**fabD, Malonyl CoA-acyl carrier protein transacylase in Pseudomonas putida [Q88LL7]**

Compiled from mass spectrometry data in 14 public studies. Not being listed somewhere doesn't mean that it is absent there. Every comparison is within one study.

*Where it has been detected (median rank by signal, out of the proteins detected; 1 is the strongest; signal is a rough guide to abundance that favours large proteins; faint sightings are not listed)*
  cultured cells | no. 490 of 2000 (14 studies, middle half 460 to 550)

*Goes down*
  Pseudomonas putida KT2440 wild-type strain cultures; acetate vs glucose as carbon source: 2.5x (n=3)
  genome-reduced Pseudomonas putida KT2440 SEM1.4 cells grown on acetate minimal medium; acetate-evolved clone vs parental strain, both grown in 100 mM acetate: 8.3x (n=4)
  genome-reduced Pseudomonas putida KT2440 SEM1.4 cells grown on acetate minimal medium; gacA E197K and fabB L77P double mutant vs parental strain, both grown in 100 mM acetate: 3x (n=4)